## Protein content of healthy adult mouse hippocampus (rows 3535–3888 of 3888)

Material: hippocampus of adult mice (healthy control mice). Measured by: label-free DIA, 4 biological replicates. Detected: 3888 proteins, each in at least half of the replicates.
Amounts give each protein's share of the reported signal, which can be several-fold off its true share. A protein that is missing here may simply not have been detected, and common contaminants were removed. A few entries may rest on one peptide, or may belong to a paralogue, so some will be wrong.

Ube2g1 (Ubiquitin-conjugating enzyme E2 G1): 9.8 ppm; Tpbg (Trophoblast glycoprotein): 9.8 ppm; Vps41 (Vacuolar protein sorting-associated protein 41 homolog): 9.8 ppm; Nt5m (5'(3')-deoxyribonucleotidase, mitochondrial): 9.7 ppm; Tpmt (Thiopurine S-methyltransferase): 9.7 ppm; Fundc2 (FUN14 domain-containing protein 2): 9.7 ppm; Tp53bp1 (TP53-binding protein 1): 9.7 ppm; Pgap1 (GPI inositol-deacylase): 9.6 ppm; Mtatp6 (ATP synthase F(0) complex subunit a): 9.6 ppm; Ralgapb (Ral GTPase-activating protein subunit beta): 9.6 ppm; Ubash3b (Ubiquitin-associated and SH3 domain-containing protein B): 9.6 ppm; Lpcat4 (Lysophospholipid acyltransferase LPCAT4): 9.5 ppm; Abhd17b (Alpha/beta hydrolase domain-containing protein 17B): 9.5 ppm; Nudt7 (Peroxisomal coenzyme A diphosphatase NUDT7): 9.5 ppm; Acbd3 (Golgi resident protein GCP60): 9.4 ppm; Ptrhd1 (Putative peptidyl-tRNA hydrolase PTRHD1): 9.4 ppm.
Ctsl (Procathepsin L): 9.4 ppm; Pde4d (3',5'-cyclic-AMP phosphodiesterase 4D): 9.4 ppm; Mrps30 (Large ribosomal subunit protein mL65): 9.4 ppm; Hectd1 (E3 ubiquitin-protein ligase HECTD1): 9.4 ppm; Slc20a2 (Sodium-dependent phosphate transporter 2): 9.3 ppm; Efl1 (Elongation factor-like GTPase 1): 9.3 ppm; Ppih (Peptidyl-prolyl cis-trans isomerase H): 9.2 ppm; Scfd1 (Sec1 family domain-containing protein 1): 9.2 ppm; Hexa (Beta-hexosaminidase subunit alpha): 9.2 ppm; Gnal (Guanine nucleotide-binding protein G(olf) subunit alpha): 9.2 ppm; Prkra (Interferon-inducible double-stranded RNA-dependent protein kinase activator A): 9.2 ppm; Letmd1 (LETM1 domain-containing protein 1): 9.2 ppm; Ube3c (Ubiquitin-protein ligase E3C): 9.2 ppm; Sparc (SPARC): 9.1 ppm; Chchd1 (Small ribosomal subunit protein mS37): 9.1 ppm; CCDC88A (Girdin): 9.1 ppm.
Gfod1 (Glucose-fructose oxidoreductase domain-containing protein 1): 9.1 ppm; Appl2 (DCC-interacting protein 13-beta): 9 ppm; Pcsk2 (Neuroendocrine convertase 2): 9 ppm; Zbtb45/Zbtb20 (Zinc finger and BTB domain-containing protein 45): 9 ppm; Idi1 (Isopentenyl-diphosphate Delta-isomerase 1): 8.9 ppm; Lrrfip2 (Leucine-rich repeat flightless-interacting protein 2): 8.9 ppm; Cdk17 (Cyclin-dependent kinase 17): 8.9 ppm; Il1rap (Interleukin-1 receptor accessory protein): 8.9 ppm; Atg4c (Cysteine protease ATG4C): 8.9 ppm; Mical3 ([F-actin]-monooxygenase MICAL3): 8.9 ppm; Srp54 (Signal recognition particle subunit SRP54): 8.9 ppm; Pnck (Calcium/calmodulin-dependent protein kinase type 1B): 8.9 ppm; Megf9 (Multiple epidermal growth factor-like domains protein 9): 8.8 ppm; Phkb (Phosphorylase b kinase regulatory subunit beta): 8.8 ppm; Mrpl19 (Large ribosomal subunit protein bL19m): 8.8 ppm; Tmod1 (Tropomodulin-1): 8.8 ppm.
Lrrc8b (Volume-regulated anion channel subunit LRRC8B): 8.8 ppm; Dkc1 (H/ACA ribonucleoprotein complex subunit DKC1): 8.8 ppm; Hspg2 (Basement membrane-specific heparan sulfate proteoglycan core protein): 8.8 ppm; Sipa1l3 (Signal-induced proliferation-associated 1-like protein 3): 8.8 ppm; Csad (Cysteine sulfinic acid decarboxylase): 8.7 ppm; Plekhg5 (Pleckstrin homology domain-containing family G member 5): 8.7 ppm; Stk38l (Serine/threonine-protein kinase 38-like): 8.7 ppm; Sema4d (Semaphorin-4D): 8.7 ppm; Kcmf1 (E3 ubiquitin-protein ligase KCMF1): 8.7 ppm; Pcdhga4 (Protocadherin gamma-A4): 8.7 ppm; Hlcs (Biotin--protein ligase): 8.6 ppm; Vcam1 (Vascular cell adhesion protein 1): 8.6 ppm; Plxnc1 (Plexin-C1): 8.6 ppm; Zbtb18 (Zinc finger and BTB domain-containing protein 18): 8.6 ppm; Q8WUR0 (Protein C19orf12 homolog): 8.6 ppm; Usp11 (Ubiquitin carboxyl-terminal hydrolase 11): 8.6 ppm.
Stx5 (Syntaxin-5): 8.6 ppm; Eml4 (Echinoderm microtubule-associated protein-like 4): 8.6 ppm; Ttc9c (Tetratricopeptide repeat protein 9C): 8.6 ppm; Acox1 (Peroxisomal acyl-coenzyme A oxidase 1): 8.6 ppm; Selenow (Selenoprotein W): 8.6 ppm; Grik2 (Glutamate receptor ionotropic, kainate 2): 8.5 ppm; Pum1 (Pumilio homolog 1): 8.5 ppm; Hdac4 (Histone deacetylase 4): 8.5 ppm; Elac2 (Zinc phosphodiesterase ELAC protein 2): 8.4 ppm; Diaph1 (Protein diaphanous homolog 1): 8.4 ppm; Arl6 (ADP-ribosylation factor-like protein 6): 8.4 ppm; Sec61a2 (Protein transport protein Sec61 subunit alpha isoform 2): 8.3 ppm; Mipep (Mitochondrial intermediate peptidase): 8.3 ppm; Slitrk5/Slitrk6 (SLIT and NTRK-like protein 5): 8.3 ppm; Hdgfl2 (Hepatoma-derived growth factor-related protein 2): 8.3 ppm; Eif2b1 (Translation initiation factor eIF2B subunit alpha): 8.3 ppm.
Fn1 (Fibronectin): 8.3 ppm; Meak7 (MTOR-associated protein MEAK7): 8.2 ppm; Ube4b (Ubiquitin conjugation factor E4 B): 8.2 ppm; Rgs6 (Regulator of G-protein signaling 6): 8.2 ppm; Mmgt1 (ER membrane protein complex subunit 5): 8.2 ppm; Nup160 (Nuclear pore complex protein Nup160): 8.2 ppm; Serpini1 (Neuroserpin): 8.2 ppm; Fez1 (Fasciculation and elongation protein zeta-1): 8.2 ppm; Icoslg (ICOS ligand): 8.1 ppm; Mal (Myelin and lymphocyte protein): 8.1 ppm; Sars2 (Serine--tRNA ligase, mitochondrial): 8 ppm; Apc (Adenomatous polyposis coli protein): 8 ppm; Krt18 (Keratin, type I cytoskeletal 18): 7.9 ppm; Rnf126 (E3 ubiquitin-protein ligase RNF126): 7.9 ppm; Edc3 (Enhancer of mRNA-decapping protein 3): 7.8 ppm; Ankrd13d (Ankyrin repeat domain-containing protein 13D): 7.8 ppm.
Sos1 (Son of sevenless homolog 1): 7.8 ppm; Mocs2 (Molybdopterin synthase catalytic subunit): 7.7 ppm; Kng1 (Kininogen-1): 7.7 ppm; Magi3 (Membrane-associated guanylate kinase, WW and PDZ domain-containing protein 3): 7.7 ppm; Vps39 (Vam6/Vps39-like protein): 7.7 ppm; Enpp2 (Autotaxin): 7.6 ppm; Ccdc43 (Coiled-coil domain-containing protein 43): 7.6 ppm; V-AKT (AKT kinase-transforming protein): 7.6 ppm; Snrk (SNF-related serine/threonine-protein kinase): 7.6 ppm; Pigt (GPI-anchor transamidase component PIGT): 7.5 ppm; Tubgcp2 (Gamma-tubulin complex component 2): 7.5 ppm; Mrps31 (Small ribosomal subunit protein mS31): 7.5 ppm; Fgf1 (Fibroblast growth factor 1): 7.5 ppm; Sephs1 (Selenide, water dikinase 1): 7.5 ppm; Scly (Selenocysteine lyase): 7.5 ppm; Lmbrd1 (Lysosomal cobalamin transport escort protein LMBD1): 7.5 ppm.
Ctu2 (Cytoplasmic tRNA 2-thiolation protein 2): 7.4 ppm; Bad (Bcl2-associated agonist of cell death): 7.4 ppm; Sqstm1 (Sequestosome-1): 7.4 ppm; TIAM1 (Rho guanine nucleotide exchange factor TIAM1): 7.4 ppm; S100a16 (Protein S100-A16): 7.4 ppm; Rbm17 (Splicing factor 45): 7.4 ppm; Mast3 (Microtubule-associated serine/threonine-protein kinase 3): 7.4 ppm; Atg2b (Autophagy-related protein 2 homolog B): 7.3 ppm; Cars2 (Probable cysteine--tRNA ligase, mitochondrial): 7.3 ppm; Znf365 (Protein ZNF365): 7.3 ppm; Tor1aip1 (Torsin-1A-interacting protein 1): 7.3 ppm; Scamp2 (Secretory carrier-associated membrane protein 2): 7.2 ppm; Mrpl46 (Large ribosomal subunit protein mL46): 7.2 ppm; Asap2 (Arf-GAP with SH3 domain, ANK repeat and PH domain-containing protein 2): 7.2 ppm; Rnf141 (RING finger protein 141): 7.2 ppm; Paox (Peroxisomal N(1)-acetyl-spermine/spermidine oxidase): 7.2 ppm.
Gc (Vitamin D-binding protein): 7.2 ppm; Pex19 (Peroxisomal biogenesis factor 19): 7.2 ppm; Mrpl39 (Large ribosomal subunit protein mL39): 7.2 ppm; CXADR (Coxsackievirus and adenovirus receptor): 7.2 ppm; Slc23a2 (Solute carrier family 23 member 2): 7.1 ppm; Ctsa (Lysosomal protective protein): 7.1 ppm; Scfd2 (Sec1 family domain-containing protein 2): 7.1 ppm; Gramd1b (Protein Aster-B): 7.1 ppm; Ctsz (Cathepsin Z): 7.1 ppm; Kndc1 (Kinase non-catalytic C-lobe domain-containing protein 1): 7.1 ppm; Cog5 (Conserved oligomeric Golgi complex subunit 5): 7.1 ppm; Vps26c (Vacuolar protein sorting-associated protein 26C): 7.1 ppm; Ubr1 (E3 ubiquitin-protein ligase UBR1): 7.1 ppm; Kdsr (3-ketodihydrosphingosine reductase): 7 ppm; Ahi1 (Jouberin): 7 ppm; Senp8 (Sentrin-specific protease 8): 7 ppm.
Lrsam1 (E3 ubiquitin-protein ligase LRSAM1): 7 ppm; Adi1 (Acireductone dioxygenase): 6.9 ppm; Sirt3 (NAD-dependent protein deacetylase sirtuin-3): 6.9 ppm; Anpep (Aminopeptidase N): 6.9 ppm; Slc12a6 (Solute carrier family 12 member 6): 6.7 ppm; Heatr5b (HEAT repeat-containing protein 5B): 6.7 ppm; Adpgk (ADP-dependent glucokinase): 6.7 ppm; Bsdc1 (BSD domain-containing protein 1): 6.7 ppm; Grid1 (Glutamate receptor ionotropic, delta-1): 6.7 ppm; Ero1a (ERO1-like protein alpha): 6.7 ppm; Mindy1 (Ubiquitin carboxyl-terminal hydrolase MINDY-1): 6.7 ppm; P33monox (Putative monooxygenase p33MONOX): 6.7 ppm; Dolpp1 (Dolichyldiphosphatase 1): 6.6 ppm; Folr1 (Folate receptor alpha): 6.6 ppm; Neo1 (Neogenin): 6.6 ppm; Tpr (Nucleoprotein TPR): 6.6 ppm.
Glmn (Glomulin): 6.6 ppm; Ufl1 (E3 UFM1-protein ligase 1): 6.5 ppm; Q8K207 (Uncharacterized protein C1orf21 homolog): 6.5 ppm; Mms19 (MMS19 nucleotide excision repair protein homolog): 6.5 ppm; Gfm2 (Ribosome-releasing factor 2, mitochondrial): 6.5 ppm; Rab3ip (Rab-3A-interacting protein): 6.4 ppm; Wdr11 (WD repeat-containing protein 11): 6.4 ppm; Paqr4 (Progestin and adipoQ receptor family member 4): 6.4 ppm; Tmcc1 (Transmembrane and coiled-coil domains protein 1): 6.4 ppm; Faf1 (FAS-associated factor 1): 6.3 ppm; Chga (Chromogranin-A): 6.3 ppm; Smc1a (Structural maintenance of chromosomes protein 1A): 6.3 ppm; Ccdc90b (Coiled-coil domain-containing protein 90B, mitochondrial): 6.3 ppm; Mindy2 (Ubiquitin carboxyl-terminal hydrolase MINDY-2): 6.3 ppm; Pls1 (Plastin-1): 6.3 ppm; Ehbp1 (EH domain-binding protein 1): 6.3 ppm.
Dnal1 (Dynein axonemal light chain 1): 6.3 ppm; Nelfb (Negative elongation factor B): 6.3 ppm; Tnfaip8l3 (Tumor necrosis factor alpha-induced protein 8-like protein 3): 6.3 ppm; Ssrp1 (FACT complex subunit SSRP1): 6.2 ppm; Mrpl45 (Large ribosomal subunit protein mL45): 6.2 ppm; Samhd1 (Deoxynucleoside triphosphate triphosphohydrolase SAMHD1): 6.2 ppm; Mto1 (5-taurinomethyluridine-[tRNA] synthase subunit MTO1, mitochondrial): 6.2 ppm; Polr2b (DNA-directed RNA polymerase II subunit RPB2): 6.2 ppm; Yipf6 (Protein YIPF6): 6.1 ppm; Cnot9 (CCR4-NOT transcription complex subunit 9): 6.1 ppm; Ripor1 (Rho family-interacting cell polarization regulator 1): 6.1 ppm; Ranbp2 (E3 SUMO-protein ligase RanBP2): 6.1 ppm; Islr2 (Immunoglobulin superfamily containing leucine-rich repeat protein 2): 6.1 ppm; Gldc (Glycine dehydrogenase (decarboxylating), mitochondrial): 6 ppm; Mef2a/Mef2d/Mef2c (Myocyte-specific enhancer factor 2A): 5.9 ppm; Rpa1 (Replication protein A 70 kDa DNA-binding subunit): 5.9 ppm.
Ranbp9 (Ran-binding protein 9): 5.9 ppm; Sorl1 (Sortilin-related receptor): 5.9 ppm; Smpdl3b (Acid sphingomyelinase-like phosphodiesterase 3b): 5.8 ppm; Hecw2 (E3 ubiquitin-protein ligase HECW2): 5.8 ppm; Ampd3 (AMP deaminase 3): 5.8 ppm; Sardh (Sarcosine dehydrogenase, mitochondrial): 5.8 ppm; Hmbs (Porphobilinogen deaminase): 5.8 ppm; Nt5c3a (Cytosolic 5'-nucleotidase 3A): 5.7 ppm; Pals1 (Protein PALS1): 5.7 ppm; Abhd5 (1-acylglycerol-3-phosphate O-acyltransferase ABHD5): 5.6 ppm; Bcas2 (Pre-mRNA-splicing factor SPF27): 5.6 ppm; Dnajc16 (DnaJ homolog subfamily C member 16): 5.5 ppm; Gnpat (Dihydroxyacetone phosphate acyltransferase): 5.5 ppm; Prpf40a (Pre-mRNA-processing factor 40 homolog A): 5.5 ppm; Rps6ka5 (Ribosomal protein S6 kinase alpha-5): 5.5 ppm; Kctd8 (BTB/POZ domain-containing protein KCTD8): 5.4 ppm.
Ftl1 (Ferritin light chain 1): 5.4 ppm; Tmem177 (Transmembrane protein 177): 5.4 ppm; Lactb2 (Endoribonuclease LACTB2): 5.4 ppm; Saa1 (Serum amyloid A-1 protein): 5.4 ppm; Sfn (14-3-3 protein sigma): 5.4 ppm; Zc3h14 (Zinc finger CCCH domain-containing protein 14): 5.4 ppm; Inpp5a (Inositol polyphosphate-5-phosphatase A): 5.4 ppm; Grsf1 (G-rich sequence factor 1): 5.3 ppm; Celf3 (CUGBP Elav-like family member 3): 5.3 ppm; Fam210b (Protein FAM210B, mitochondrial): 5.3 ppm; Ppp1r12c (Protein phosphatase 1 regulatory subunit 12C): 5.3 ppm; Adcy8 (Adenylate cyclase type 8): 5.3 ppm; Castor2 (Cytosolic arginine sensor for mTORC1 subunit 2): 5.2 ppm; Ctif (CBP80/20-dependent translation initiation factor): 5.2 ppm; Acox3 (Peroxisomal acyl-coenzyme A oxidase 3): 5.2 ppm; Atp2c1 (Calcium-transporting ATPase type 2C member 1): 5.2 ppm.
Snapin (SNARE-associated protein Snapin): 5.2 ppm; Scg3 (Secretogranin-3): 5.1 ppm; Hmgn5 (High mobility group nucleosome-binding domain-containing protein 5): 5.1 ppm; Upf2 (Regulator of nonsense transcripts 2): 5 ppm; Angel2 (Protein angel homolog 2): 5 ppm; Nkiras1 (NF-kappa-B inhibitor-interacting Ras-like protein 1): 5 ppm; Naa11/Naa10 (N-alpha-acetyltransferase 11): 4.9 ppm; Ppp1r12b (Protein phosphatase 1 regulatory subunit 12B): 4.9 ppm; Sdhaf2 (Succinate dehydrogenase assembly factor 2, mitochondrial): 4.9 ppm; Sf3a2 (Splicing factor 3A subunit 2): 4.9 ppm; Col4a1 (Collagen alpha-1(IV) chain): 4.9 ppm; Mars2 (Methionine--tRNA ligase, mitochondrial): 4.9 ppm; Lyst (Lysosomal-trafficking regulator): 4.8 ppm; Ecsit (Evolutionarily conserved signaling intermediate in Toll pathway, mitochondrial): 4.7 ppm; Kcnj9 (G protein-activated inward rectifier potassium channel 3): 4.7 ppm; Dennd1a (DENN domain-containing protein 1A): 4.6 ppm.
Slc4a2 (Anion exchange protein 2): 4.6 ppm; Khnyn (Protein KHNYN): 4.6 ppm; Tomm6 (Mitochondrial import receptor subunit TOM6 homolog): 4.6 ppm; Ilvbl (2-hydroxyacyl-CoA lyase 2): 4.6 ppm; Ddrgk1 (DDRGK domain-containing protein 1): 4.5 ppm; Gabra3 (Gamma-aminobutyric acid receptor subunit alpha-3): 4.5 ppm; Itih4 (Inter alpha-trypsin inhibitor, heavy chain 4): 4.4 ppm; Cers6 (Ceramide synthase 6): 4.4 ppm; Mdga2 (MAM domain-containing glycosylphosphatidylinositol anchor protein 2): 4.3 ppm; Cherp (Calcium homeostasis endoplasmic reticulum protein): 4.3 ppm; Micall1 (MICAL-like protein 1): 4.3 ppm; Ube3b (Ubiquitin-protein ligase E3B): 4.2 ppm; Nell2 (Protein kinase C-binding protein NELL2): 4.2 ppm; Ss18l1 (Calcium-responsive transactivator): 4.2 ppm; Ythdf2 (YTH domain-containing family protein 2): 4.2 ppm; Rbm15 (RNA-binding protein 15): 4.1 ppm.
Serpina3m (Serine protease inhibitor A3M): 4.1 ppm; Dglucy (D-glutamate cyclase, mitochondrial): 4 ppm; Dph5 (Diphthine methyl ester synthase): 4 ppm; Mtrex (Exosome RNA helicase MTR4): 4 ppm; Grp (Gastrin-releasing peptide): 3.9 ppm; Tsen34 (tRNA-splicing endonuclease subunit Sen34): 3.9 ppm; Mapkap1 (Target of rapamycin complex 2 subunit MAPKAP1): 3.9 ppm; Usp4 (Ubiquitin carboxyl-terminal hydrolase 4): 3.8 ppm; Tmem175 (Endosomal/lysosomal proton channel TMEM175): 3.7 ppm; Zc3h4 (Zinc finger CCCH domain-containing protein 4): 3.7 ppm; Miga2 (Mitoguardin 2): 3.7 ppm; Polr2h (DNA-directed RNA polymerases I, II, and III subunit RPABC3): 3.6 ppm; Spire1 (Protein spire homolog 1): 3.5 ppm; Fig4 (Polyphosphoinositide phosphatase): 3.5 ppm; Atg101 (Autophagy-related protein 101): 3.5 ppm; Dym (Dymeclin): 3.5 ppm.
Ttc3 (E3 ubiquitin-protein ligase TTC3): 3.5 ppm; Slc35e1 (Solute carrier family 35 member E1): 3.4 ppm; Stambpl1 (AMSH-like protease): 3.4 ppm; Ulk3 (Serine/threonine-protein kinase ULK3): 3.4 ppm; Ppip5k1 (Inositol hexakisphosphate and diphosphoinositol-pentakisphosphate kinase 1): 3.3 ppm; Arhgap12 (Rho GTPase-activating protein 12): 3.2 ppm; Golph3 (Golgi phosphoprotein 3): 3.2 ppm; Serpina3n (Serine protease inhibitor A3N): 3.2 ppm; Golga3 (Golgin subfamily A member 3): 3.1 ppm; Mycbp2 (E3 ubiquitin-protein ligase MYCBP2): 3.1 ppm; Prkcd (Protein kinase C delta type): 3.1 ppm; Zyg11b (Protein zyg-11 homolog B): 3.1 ppm; Shfl (Shiftless antiviral inhibitor of ribosomal frameshifting protein homolog): 3 ppm; Ppp4r2 (Serine/threonine-protein phosphatase 4 regulatory subunit 2): 3 ppm; Ip6k1 (Inositol hexakisphosphate kinase 1): 3 ppm; Lcp1 (Plastin-2): 3 ppm.
Plxna2 (Plexin-A2): 2.9 ppm; Sec23b (Protein transport protein Sec23B): 2.9 ppm; Uap1 (UDP-N-acetylhexosamine pyrophosphorylase): 2.8 ppm; Pars2 (Probable proline--tRNA ligase, mitochondrial): 2.8 ppm; Agtpbp1 (Cytosolic carboxypeptidase 1): 2.8 ppm; Dsp (Desmoplakin): 2.8 ppm; Kazn (Kazrin): 2.8 ppm; Znf330 (Zinc finger protein 330): 2.8 ppm; Irf2bp1 (Interferon regulatory factor 2-binding protein 1): 2.8 ppm; Cutc (Copper homeostasis protein cutC homolog): 2.7 ppm; Trmu (Mitochondrial tRNA-specific 2-thiouridylase 1): 2.6 ppm; Ksr2 (Kinase suppressor of Ras 2): 2.6 ppm; Ogfod1 (Prolyl 3-hydroxylase OGFOD1): 2.6 ppm; Snx16 (Sorting nexin-16): 2.6 ppm; Nrip3 (Nuclear receptor-interacting protein 3): 2.6 ppm; Stau1 (Double-stranded RNA-binding protein Staufen homolog 1): 2.5 ppm.
Srd5a3 (Polyprenal reductase): 2.4 ppm; Ggps1 (Geranylgeranyl pyrophosphate synthase): 2.4 ppm; Cyp51a1 (Lanosterol 14-alpha demethylase): 2.4 ppm; Exd2 (Exonuclease 3'-5' domain-containing protein 2): 2.4 ppm; Mbnl1 (Muscleblind-like protein 1): 2.4 ppm; ankh (Progressive ankylosis protein homolog): 2.4 ppm; Rabepk (Rab9 effector protein with kelch motifs): 2.4 ppm; Sec24a (Protein transport protein Sec24A): 2.4 ppm; Nub1 (NEDD8 ultimate buster 1): 2.4 ppm; Dab1 (Disabled homolog 1): 2.3 ppm; Ufsp1 (Ufm1-specific protease 1): 2.2 ppm; Ncbp1 (Nuclear cap-binding protein subunit 1): 2.1 ppm; Miga1 (Mitoguardin 1): 2.1 ppm; Apoa4 (Apolipoprotein A-IV): 2 ppm; Tbrg4 (FAST kinase domain-containing protein 4): 1.9 ppm; Serpine2 (Glia-derived nexin): 1.9 ppm.
Lrrc4 (Leucine-rich repeat-containing protein 4): 1.8 ppm; Ubac1 (Ubiquitin-associated domain-containing protein 1): 1.8 ppm; Mrpl28 (Large ribosomal subunit protein bL28m): 1.8 ppm; Pon2 (Serum paraoxonase/arylesterase 2): 1.7 ppm; Cldn10 (Claudin-10): 1.6 ppm; Pcyt1a/Pcyt1b (Choline-phosphate cytidylyltransferase A): 1.6 ppm; Sun1 (SUN domain-containing protein 1): 1.5 ppm; Git2 (ARF GTPase-activating protein GIT2): 1.4 ppm; Cdk18 (Cyclin-dependent kinase 18): 1.3 ppm; Fkbp15 (FK506-binding protein 15): 1.3 ppm; Gigyf2 (GRB10-interacting GYF protein 2): 1.2 ppm; Pelo (Protein pelota homolog): 1.1 ppm; Akap12 (A-kinase anchor protein 12): 1 ppm; Tmeff1 (Tomoregulin-1): 1 ppm; Mmaa (Methylmalonic aciduria type A homolog, mitochondrial): 0.98 ppm; Znf598 (E3 ubiquitin-protein ligase ZNF598): 0.98 ppm.
Lss (Lanosterol synthase): 0.93 ppm; Cnot2 (CCR4-NOT transcription complex subunit 2): 0.81 ppm; Prl (Prolactin): 0.79 ppm; Cpsf7 (Cleavage and polyadenylation specificity factor subunit 7): 0.77 ppm; Dock7 (Dedicator of cytokinesis protein 7): 0.75 ppm; Dpf3 (Zinc finger protein DPF3): 0.72 ppm; Lbr (Delta(14)-sterol reductase LBR): 0.69 ppm; Dhx32 (Putative pre-mRNA-splicing factor ATP-dependent RNA helicase DHX32): 0.61 ppm; Senp3 (Sentrin-specific protease 3): 0.57 ppm; Dnajc17 (DnaJ homolog subfamily C member 17): 0.54 ppm; Trmt61a (tRNA (adenine(58)-N(1))-methyltransferase catalytic subunit TRMT61A): 0.54 ppm; Phyhd1 (Phytanoyl-CoA dioxygenase domain-containing protein 1): 0.53 ppm; Adgrl2 (Adhesion G protein-coupled receptor L2): 0.45 ppm; Slc39a6 (Zinc transporter ZIP6): 0.38 ppm; Rell1 (RELT-like protein 1): 0.37 ppm; Tbc1d25 (TBC1 domain family member 25): 0.35 ppm.
Pds5b (Sister chromatid cohesion protein PDS5 homolog B): 0.26 ppm; Mtr (Methionine synthase): 0.072 ppm.